# ssb – Single-stranded DNA-binding protein, Deinococcus radiodurans

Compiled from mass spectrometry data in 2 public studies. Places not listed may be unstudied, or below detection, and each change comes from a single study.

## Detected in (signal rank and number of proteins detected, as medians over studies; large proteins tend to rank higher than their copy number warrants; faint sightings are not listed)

- cultured cells — #180 of 1300 (2 studies, 160 to 200)

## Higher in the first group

- Deinococcus radiodurans R1 cultures grown to exponential phase; 10 kGy ionizing radiation vs unirradiated, 1 h recovery: 4x (n=3)
- Deinococcus radiodurans R1 cultures grown to exponential phase; 10 kGy ionizing radiation vs unirradiated, 2 h recovery: 7.7x (n=3)
- Deinococcus radiodurans R1 cultures grown to exponential phase; 10 kGy ionizing radiation vs unirradiated, 4 h recovery: 7.1x (n=3)